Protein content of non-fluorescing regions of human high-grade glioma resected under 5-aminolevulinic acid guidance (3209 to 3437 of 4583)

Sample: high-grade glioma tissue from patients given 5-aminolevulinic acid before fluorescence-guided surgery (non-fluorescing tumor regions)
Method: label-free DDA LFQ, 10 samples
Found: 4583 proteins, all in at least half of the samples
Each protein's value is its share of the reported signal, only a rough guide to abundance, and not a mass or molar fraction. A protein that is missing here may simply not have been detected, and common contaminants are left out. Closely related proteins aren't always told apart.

| Gene | Protein name | Share (ppm) | Found in |
| --- | --- | --- | --- |
| PDCD10 | Programmed cell death protein 10 | 18 | 7/10 |
| DDX23 | Probable ATP-dependent RNA helicase DDX23 | 18 | 8/10 |
| DNAJA4 | DnaJ homolog subfamily A member 4 | 18 | 8/10 |
| DCTN5 | Dynactin subunit 5 | 18 | 9/10 |
| MRPL43 | Large ribosomal subunit protein mL43 | 18 | 9/10 |
| EPHX2 | Bifunctional epoxide hydrolase 2 | 18 | 10/10 |
| IGHV1-18 | Immunoglobulin heavy variable 1-18 | 18 | 7/10 |
| ZRANB2 | Zinc finger Ran-binding domain-containing protein 2 | 18 | 9/10 |
| SRPK2 | SRSF protein kinase 2 | 18 | 10/10 |
| MAP7D1 | MAP7 domain-containing protein 1 | 18 | 10/10 |
| TFAM | Transcription factor A, mitochondrial | 18 | 10/10 |
| APLP2 | Amyloid beta precursor like protein 2 | 18 | 9/10 |
| WFS1 | Wolframin | 18 | 9/10 |
| ARFGAP1 | ADP-ribosylation factor GTPase-activating protein 1 | 18 | 9/10 |
| SPCS1 | Signal peptidase complex subunit 1 | 18 | 6/10 |
| ITPR1 | Inositol 1,4,5-trisphosphate-gated calcium channel ITPR1 | 18 | 7/10 |
| NPC1 | NPC intracellular cholesterol transporter 1 | 18 | 10/10 |
| PCOLCE | Procollagen C-endopeptidase enhancer 1 | 18 | 7/10 |
| MFSD10 | Major facilitator superfamily domain-containing protein 10 | 18 | 9/10 |
| PON1 | Serum paraoxonase/arylesterase 1 | 18 | 8/10 |
| AFM | Afamin | 18 | 8/10 |
| CTPS1 | CTP synthase 1 | 18 | 8/10 |
| EHD2 | EH domain-containing protein 2 | 18 | 10/10 |
| PDLIM3 | PDZ and LIM domain protein 3 | 18 | 10/10 |
| TUBGCP2 | Gamma-tubulin complex component 2 | 18 | 9/10 |
| ZW10 | Centromere/kinetochore protein zw10 homolog | 18 | 10/10 |
| NPM3 | Nucleoplasmin-3 | 18 | 8/10 |
| MRPL3 | Large ribosomal subunit protein uL3m | 18 | 6/10 |
| SLC25A18 | Mitochondrial glutamate carrier 2 | 17 | 8/10 |
| TUBB1 | Tubulin beta-1 chain | 17 | 9/10 |
| MTMR2 | Phosphatidylinositol-3,5-bisphosphate 3-phosphatase MTMR2 | 17 | 9/10 |
| AARSD1 | Alanyl-tRNA editing protein Aarsd1 | 17 | 10/10 |
| BAG5 | BAG family molecular chaperone regulator 5 | 17 | 9/10 |
| SNX30 | Sorting nexin-30 | 17 | 8/10 |
| ATG5 | Autophagy protein 5 | 17 | 8/10 |
| AKR1C3 | Aldo-keto reductase family 1 member C3 | 17 | 9/10 |
| TIMM8B | Mitochondrial import inner membrane translocase subunit Tim8 B | 17 | 10/10 |
| LPCAT2 | Lysophosphatidylcholine acyltransferase 2 | 17 | 10/10 |
| PPFIA1 | Liprin-alpha-1 | 17 | 8/10 |
| ITGA2B | Integrin alpha-IIb | 17 | 9/10 |
| HCLS1 | Hematopoietic lineage cell-specific protein | 17 | 8/10 |
| ZC3HAV1 | Zinc finger CCCH-type antiviral protein 1 | 17 | 10/10 |
| GMFG | Glia maturation factor gamma | 17 | 7/10 |
| PRPF4 | U4/U6 small nuclear ribonucleoprotein Prp4 | 17 | 8/10 |
| CHAMP1 | Chromosome alignment-maintaining phosphoprotein 1 | 17 | 9/10 |
| MAPK14 | Mitogen-activated protein kinase 14 | 17 | 8/10 |
| MAP7 | Ensconsin | 17 | 7/10 |
| PTPN12 | Tyrosine-protein phosphatase non-receptor type 12 | 17 | 10/10 |
| CELF1 | CUGBP Elav-like family member 1 | 17 | 9/10 |
| MRPL53 | Large ribosomal subunit protein mL53 | 17 | 9/10 |
| KHDRBS3 | KH domain-containing, RNA-binding, signal transduction-associated protein 3 | 17 | 9/10 |
| F12 | Coagulation factor XII | 17 | 9/10 |
| PTPN1 | Tyrosine-protein phosphatase non-receptor type 1 | 17 | 8/10 |
| BCKDK | Branched-chain alpha-ketoacid dehydrogenase kinase | 17 | 9/10 |
| GK/GK3 | Glycerol kinase | 17 | 10/10 |
| MRPL40 | Large ribosomal subunit protein mL40 | 17 | 8/10 |
| PFKFB2 | 6-phosphofructo-2-kinase/fructose-2,6-bisphosphatase 2 | 17 | 8/10 |
| ATAD3B | ATPase family AAA domain-containing protein 3B | 17 | 7/10 |
| GOSR2 | Golgi SNAP receptor complex member 2 | 17 | 8/10 |
| CLYBL | Citramalyl-CoA lyase, mitochondrial | 17 | 7/10 |
| UBA2 | SUMO-activating enzyme subunit 2 | 17 | 10/10 |
| NELFCD | Negative elongation factor C/D | 17 | 6/10 |
| MATN2 | Matrilin-2 | 17 | 8/10 |
| FRMD5 | FERM domain-containing protein 5 | 17 | 6/10 |
| MARCHF5 | E3 ubiquitin-protein ligase MARCHF5 | 17 | 9/10 |
| C8A | Complement component C8 alpha chain | 17 | 9/10 |
| ISG15 | Ubiquitin-like protein ISG15 | 17 | 6/10 |
| MMRN2 | Multimerin-2 | 17 | 8/10 |
| ACSF3 | Malonate--CoA ligase ACSF3, mitochondrial | 17 | 8/10 |
| TMX2 | Thioredoxin-related transmembrane protein 2 | 17 | 10/10 |
| SNTB2 | Beta-2-syntrophin | 17 | 9/10 |
| UQCC2 | Ubiquinol-cytochrome c reductase complex assembly factor 2 | 17 | 9/10 |
| MPRIP | Myosin phosphatase Rho-interacting protein | 17 | 8/10 |
| HSPB6 | Heat shock protein beta-6 | 17 | 10/10 |
| TBCE | Tubulin-specific chaperone E | 17 | 9/10 |
| UBTF | Nucleolar transcription factor 1 | 17 | 9/10 |
| IGKV3D-15 | Immunoglobulin kappa variable 3D-15 | 17 | 9/10 |
| IQSEC2 | IQ motif and SEC7 domain-containing protein 2 | 17 | 8/10 |
| TRAF1 | TNF receptor-associated factor 1 | 17 | 7/10 |
| CRELD1 | Protein disulfide isomerase CRELD1 | 17 | 8/10 |
| DRG1 | Developmentally-regulated GTP-binding protein 1 | 17 | 8/10 |
| MRPL23 | Large ribosomal subunit protein uL23m | 17 | 6/10 |
| NHLRC2 | NHL repeat-containing protein 2 | 17 | 10/10 |
| VPS51 | Vacuolar protein sorting-associated protein 51 homolog | 17 | 9/10 |
| SLC39A12 | Zinc transporter ZIP12 | 17 | 6/10 |
| EXOC7 | Exocyst complex component 7 | 17 | 10/10 |
| IGF2R | Cation-independent mannose-6-phosphate receptor | 17 | 10/10 |
| MFGE8 | Lactadherin | 17 | 8/10 |
| XRN2 | 5'-3' exoribonuclease 2 | 17 | 8/10 |
| IGSF21 | Immunoglobulin superfamily member 21 | 17 | 7/10 |
| SMC2 | Structural maintenance of chromosomes protein 2 | 17 | 7/10 |
| NEK7 | Serine/threonine-protein kinase Nek7 | 17 | 8/10 |
| RRAGA | Ras-related GTP-binding protein A | 17 | 9/10 |
| TARS3 | Threonine--tRNA ligase 2, cytoplasmic | 17 | 9/10 |
| EPN2 | Epsin-2 | 17 | 10/10 |
| GOLGA2 | Golgin subfamily A member 2 | 17 | 7/10 |
| UBQLN4 | Ubiquilin-4 | 17 | 8/10 |
| AMPD3 | AMP deaminase 3 | 17 | 10/10 |
| SYNJ2BP | Synaptojanin-2-binding protein | 17 | 10/10 |
| MTCL3 | Microtubule cross-linking factor 3 | 17 | 9/10 |
| SEC11A | Signal peptidase complex catalytic subunit SEC11A | 17 | 8/10 |
| PRTN3 | Myeloblastin | 17 | 6/10 |
| LGI3 | Leucine-rich repeat LGI family member 3 | 17 | 7/10 |
| PCBP3 | Poly(rC)-binding protein 3 | 17 | 5/10 |
| EPM2A | Laforin | 17 | 7/10 |
| ERBIN | Erbin | 17 | 10/10 |
| DCTN6 | Dynactin subunit 6 | 17 | 6/10 |
| POLR2I | DNA-directed RNA polymerase II subunit RPB9 | 17 | 6/10 |
| MRE11 | Double-strand break repair protein MRE11 | 17 | 10/10 |
| PI4KA | Phosphatidylinositol 4-kinase alpha | 17 | 10/10 |
| CALCRL | Calcitonin gene-related peptide type 1 receptor | 17 | 6/10 |
| SEC63 | Translocation protein SEC63 homolog | 17 | 9/10 |
| NUP98 | Nuclear pore complex protein Nup98-Nup96 | 17 | 8/10 |
| RAB32 | Ras-related protein Rab-32 | 17 | 7/10 |
| JUP | Junction plakoglobin | 17 | 9/10 |
| AUH | Methylglutaconyl-CoA hydratase, mitochondrial | 17 | 10/10 |
| ACSL4 | Long-chain-fatty-acid--CoA ligase 4 | 17 | 8/10 |
| SEC24B | Protein transport protein Sec24B | 17 | 10/10 |
| PIP5K1C | Phosphatidylinositol 4-phosphate 5-kinase type-1 gamma | 16 | 8/10 |
| RASA4/RASA4B | Ras GTPase-activating protein 4 | 16 | 7/10 |
| LXN | Latexin | 16 | 6/10 |
| FCGRT | IgG receptor FcRn large subunit p51 | 16 | 6/10 |
| SMARCA5 | SWI/SNF-related matrix-associated actin-dependent regulator of chromatin subfamily A member 5 | 16 | 9/10 |
| HLA-E | HLA class I histocompatibility antigen, alpha chain E | 16 | 7/10 |
| MOV10 | Helicase MOV-10 | 16 | 8/10 |
| ATP8A1 | Phospholipid-transporting ATPase IA | 16 | 10/10 |
| COPG2 | Coatomer subunit gamma-2 | 16 | 9/10 |
| KLC4 | Kinesin light chain 4 | 16 | 10/10 |
| VPS26C | Vacuolar protein sorting-associated protein 26C | 16 | 10/10 |
| C2CD5 | C2 domain-containing protein 5 | 16 | 10/10 |
| STK38 | Serine/threonine-protein kinase 38 | 16 | 5/10 |
| ARFGAP2 | ADP-ribosylation factor GTPase-activating protein 2 | 16 | 9/10 |
| RABGEF1 | Rab5 GDP/GTP exchange factor | 16 | 10/10 |
| USP11 | Ubiquitin carboxyl-terminal hydrolase 11 | 16 | 9/10 |
| PIGT | GPI-anchor transamidase component PIGT | 16 | 8/10 |
| TBC1D9B | TBC1 domain family member 9B | 16 | 9/10 |
| IBA57 | Iron-sulfur cluster assembly factor IBA57, mitochondrial | 16 | 9/10 |
| C2CD2L | Phospholipid transfer protein C2CD2L | 16 | 6/10 |
| MCFD2 | Multiple coagulation factor deficiency protein 2 | 16 | 7/10 |
| CPM | Carboxypeptidase M | 16 | 9/10 |
| PHYHIP | Phytanoyl-CoA hydroxylase-interacting protein | 16 | 8/10 |
| DNAJB6 | DnaJ homolog subfamily B member 6 | 16 | 9/10 |
| SNW1 | SNW domain-containing protein 1 | 16 | 10/10 |
| RBMS1 | RNA-binding motif, single-stranded-interacting protein 1 | 16 | 8/10 |
| RANBP2 | E3 SUMO-protein ligase RanBP2 | 16 | 10/10 |
| GMDS | GDP-mannose 4,6 dehydratase | 16 | 8/10 |
| HTRA1 | Serine protease HTRA1 | 16 | 10/10 |
| AAMP | Angio-associated migratory cell protein | 16 | 7/10 |
| TMEM214 | Transmembrane protein 214 | 16 | 6/10 |
| FCSK | L-fucose kinase | 16 | 10/10 |
| ATP9A | Probable phospholipid-transporting ATPase IIA | 16 | 8/10 |
| HOPX | Homeodomain-only protein | 16 | 9/10 |
| PIGK | GPI-anchor transamidase | 16 | 10/10 |
| PRUNE1 | Exopolyphosphatase PRUNE1 | 16 | 7/10 |
| WASH3P/WASH2P/WASHC1/… | Putative WAS protein family homolog 3 | 16 | 9/10 |
| RGS7 | Regulator of G-protein signaling 7 | 16 | 8/10 |
| RPRD1B | Regulation of nuclear pre-mRNA domain-containing protein 1B | 16 | 9/10 |
| LSP1 | Lymphocyte-specific protein 1 | 16 | 6/10 |
| MLST8 | Target of rapamycin complex subunit LST8 | 16 | 8/10 |
| RIC8A | Chaperone Ric-8A | 16 | 8/10 |
| C9 | Complement component C9 | 16 | 10/10 |
| OSBPL8 | Oxysterol-binding protein-related protein 8 | 16 | 10/10 |
| SV2B | Synaptic vesicle glycoprotein 2B | 16 | 6/10 |
| MOSPD2 | Motile sperm domain-containing protein 2 | 16 | 8/10 |
| KCTD16 | BTB/POZ domain-containing protein KCTD16 | 16 | 6/10 |
| SLC12A5 | Solute carrier family 12 member 5 | 16 | 7/10 |
| BCKDHA | 2-oxoisovalerate dehydrogenase subunit alpha, mitochondrial | 16 | 10/10 |
| MMRN1 | Multimerin-1 | 16 | 10/10 |
| TERF2IP | Telomeric repeat-binding factor 2-interacting protein 1 | 16 | 9/10 |
| PSME3 | Proteasome activator complex subunit 3 | 16 | 9/10 |
| BUD31 | Protein BUD31 homolog | 16 | 9/10 |
| CTPS2 | CTP synthase 2 | 16 | 10/10 |
| DPY19L1 | Protein C-mannosyl-transferase DPY19L1 | 16 | 7/10 |
| SULT1A1/SULT1A2 | Sulfotransferase 1A1 | 16 | 9/10 |
| SLC27A4 | Long-chain fatty acid transport protein 4 | 16 | 9/10 |
| CYLD | Ubiquitin carboxyl-terminal hydrolase CYLD | 16 | 7/10 |
| ARHGAP35 | Rho GTPase-activating protein 35 | 16 | 8/10 |
| FAM136A | Protein FAM136A | 16 | 6/10 |
| F8A1 | 40-kDa huntingtin-associated protein | 16 | 9/10 |
| MRC2 | C-type mannose receptor 2 | 16 | 9/10 |
| PUDP | Pseudouridine-5'-phosphatase | 16 | 9/10 |
| MRPL46 | Large ribosomal subunit protein mL46 | 16 | 9/10 |
| TGOLN2 | Trans-Golgi network integral membrane protein 2 | 16 | 9/10 |
| HAPLN4 | Hyaluronan and proteoglycan link protein 4 | 16 | 6/10 |
| MMAB | Corrinoid adenosyltransferase MMAB | 16 | 8/10 |
| TCEA1 | Transcription elongation factor A protein 1 | 16 | 9/10 |
| GALNT2 | Polypeptide N-acetylgalactosaminyltransferase 2 | 16 | 9/10 |
| TBK1 | Serine/threonine-protein kinase TBK1 | 16 | 8/10 |
| MRPL41 | Large ribosomal subunit protein mL41 | 16 | 7/10 |
| SGTB | Small glutamine-rich tetratricopeptide repeat-containing protein beta | 16 | 6/10 |
| ASL | Argininosuccinate lyase | 16 | 10/10 |
| ELANE | Neutrophil elastase | 16 | 8/10 |
| MAPK10 | Mitogen-activated protein kinase 10 | 16 | 10/10 |
| FADS2 | Acyl-CoA 6-desaturase | 16 | 8/10 |
| TPRG1L | Tumor protein p63-regulated gene 1-like protein | 16 | 6/10 |
| AGAP1 | Arf-GAP with GTPase, ANK repeat and PH domain-containing protein 1 | 16 | 8/10 |
| YARS2 | Tyrosine--tRNA ligase, mitochondrial | 16 | 8/10 |
| EEFSEC | Selenocysteine-specific elongation factor | 16 | 8/10 |
| PIGS | GPI-anchor transamidase component PIGS | 16 | 9/10 |
| MTM1 | Myotubularin | 16 | 10/10 |
| NCKAP1L | Nck-associated protein 1-like | 16 | 10/10 |
| LIG3 | DNA ligase 3 | 15 | 9/10 |
| POLR2C | DNA-directed RNA polymerase II subunit RPB3 | 15 | 8/10 |
| BRD4 | Bromodomain-containing protein 4 | 15 | 8/10 |
| UFD1 | Ubiquitin recognition factor in ER-associated degradation protein 1 | 15 | 8/10 |
| SNPH | Syntaphilin | 15 | 7/10 |
| ACSBG1 | Long-chain-fatty-acid--CoA ligase ACSBG1 | 15 | 7/10 |
| MCM2 | DNA replication licensing factor MCM2 | 15 | 8/10 |
| YTHDF2 | YTH domain-containing family protein 2 | 15 | 10/10 |
| RBM12 | RNA-binding protein 12 | 15 | 9/10 |
| LGI1 | Leucine-rich glioma-inactivated protein 1 | 15 | 8/10 |
| GGH | Gamma-glutamyl hydrolase | 15 | 9/10 |
| CYTH2/CYTH3 | Cytohesin-2 | 15 | 9/10 |
| TPD52L1 | Tumor protein D53 | 15 | 6/10 |
| CTSH | Pro-cathepsin H | 15 | 9/10 |
| FIP1L1 | Pre-mRNA 3'-end-processing factor FIP1 | 15 | 6/10 |
| DRG2 | Developmentally-regulated GTP-binding protein 2 | 15 | 8/10 |
| ITPR3 | Inositol 1,4,5-trisphosphate-gated calcium channel ITPR3 | 15 | 8/10 |
| NFU1 | NFU1 iron-sulfur cluster scaffold homolog, mitochondrial | 15 | 10/10 |
| TMEM222 | Transmembrane protein 222 | 15 | 7/10 |
| APOC1 | Apolipoprotein C-I | 15 | 8/10 |
| CDIPT | CDP-diacylglycerol--inositol 3-phosphatidyltransferase | 15 | 7/10 |
| IGLV1-51 | Immunoglobulin lambda variable 1-51 | 15 | 7/10 |
| NTMT1 | N-terminal Xaa-Pro-Lys N-methyltransferase 1 | 15 | 9/10 |
| CAPS | Calcyphosin | 15 | 8/10 |
| PCDH9 | Protocadherin-9 | 15 | 8/10 |
| ITFG1 | T-cell immunomodulatory protein | 15 | 7/10 |
| EML3 | Echinoderm microtubule-associated protein-like 3 | 15 | 8/10 |
| TRIM47 | E3 ubiquitin-protein ligase TRIM47 | 15 | 9/10 |